**Canis lupus Tripeptidyl-peptidase 2 (TPP2)**

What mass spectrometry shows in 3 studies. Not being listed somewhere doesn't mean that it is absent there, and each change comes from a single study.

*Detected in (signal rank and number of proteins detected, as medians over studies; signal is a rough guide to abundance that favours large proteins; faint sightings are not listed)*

MDCK cells (Canis lupus familiaris with Influenza A virus) [rank 690 of 1300 (1 study)]
SI-6 cells (Canis lupus familiaris with Influenza A virus) [rank 730 of 1300 (1 study)]
mammary tumor [rank 1300 of 2000 (1 study)]
endothelial colony-forming cells [rank 2700 of 7200 (1 study)]